# Rattus norvegicus Col6a3 (Collagen type VI alpha 3 chain)

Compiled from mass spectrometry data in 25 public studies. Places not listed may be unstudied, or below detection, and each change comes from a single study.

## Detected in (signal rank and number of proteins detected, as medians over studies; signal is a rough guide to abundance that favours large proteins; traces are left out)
• biotube graft: #1 of 1600 (1 study)
• ovary: #9 of 2400 (1 study)
• cochlea: #11 of 2000 (1 study)
• cardiomyocyte-neuron co-culture: #24 of 2500 (1 study)
• neurointermediate lobe of pituitary: #110 of 7000 (1 study)
• submandibular gland: #120 of 4700 (1 study)
• plantaris muscle: #59 of 1100 (1 study)
• skeletal muscle: #120 of 3400 (1 study)
• right atrium: #160 of 5700 (1 study)
• left atrium: #170 of 5600 (1 study)
• glomerulus: #340 of 6200 (1 study)
• trigeminal ganglion: #320 of 4800 (1 study)
• lung: #400 of 7600 (2 studies, 76 to 720)
• testis: #320 of 4400 (2 studies, 310 to 320)
• kidney: #380 of 5100 (3 studies, 380 to 480)
• right ventricle: #480 of 5300 (1 study)
• left ventricle: #500 of 5400 (1 study)
• bone marrow mesenchymal stromal cells: #970 of 7300 (1 study)
• kidney tubules: #1100 of 5900 (1 study)
• liver: #810 of 2900 (4 studies, 180 to 1300)
• cerebellum molecular layer: #1800 of 5100 (1 study)
• cerebellar white matter: #2000 of 4900 (1 study)
• spinal cord: #2700 of 6700 (2 studies, 1200 to 4100)
• cardiomyocytes: #3400 of 5500 (1 study)

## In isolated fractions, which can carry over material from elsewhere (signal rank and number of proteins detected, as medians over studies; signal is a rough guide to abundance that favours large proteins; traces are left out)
• adrenal cortex, extracellular matrix: #3 of 170 (1 study)
• juxtamedullary renal cortex, depleted of abundant proteins: #440 of 1500 (1 study)

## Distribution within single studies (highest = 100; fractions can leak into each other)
• right atrium 100, left atrium 89, right ventricle 33, left ventricle 31
• skeletal muscle 100, lung 96, kidney 32, testis 25
• kidney 100, testis 85, liver 24, brain 20
• microvascular fragment spheroids 100, tumor cell spheroids 57, angiotumoroids 32

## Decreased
• angiotumoroid (tumor cells plus microvascular fragments) vs tumor cell spheroid, in angiotumoroids of primary rat breast tumor cells co-cultured with adipose-derived microvascular fragments in low-attachment culture vs spheroids of primary rat breast tumor cells grown in low-attachment culture: 1.8× (n=4)
• angiotumoroid (tumor cells plus microvascular fragments) vs microvascular fragment spheroid, in angiotumoroids of primary rat breast tumor cells co-cultured with adipose-derived microvascular fragments in low-attachment culture vs spheroids of rat adipose-derived microvascular fragments grown in low-attachment culture: 3.1× (n=4)
• 4 h after 13.5 min ischemia-reperfusion vs early time point, without preconditioning, in left ventricular myocardium of adult male Sprague-Dawley rats: 1.3× (n=8)

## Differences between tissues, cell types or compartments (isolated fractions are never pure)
• outer fraction vs inner fraction, in decellularized extracellular matrix from adult Sprague-Dawley rat adrenal cortex: 2.9× higher (n=6)
• kidney vs liver, in Rattus norvegicus: 3× higher (n=3)
• tubules vs glomeruli, after ex vivo perifusion, in Rattus norvegicus: 4.1× lower (n=3)
• left atrium vs left ventricle, in heart tissue of rats: 2.9× higher (n=3)
• lung vs kidney, in Rattus norvegicus: 2.8× higher (n=4)
• right atrium vs right ventricle, in heart tissue of rats: 3× higher (n=3)
• leg muscle vs kidney, in Rattus norvegicus: 3.4× higher (n=4)
• testis vs liver, in Rattus norvegicus: 3.5× higher (n=3)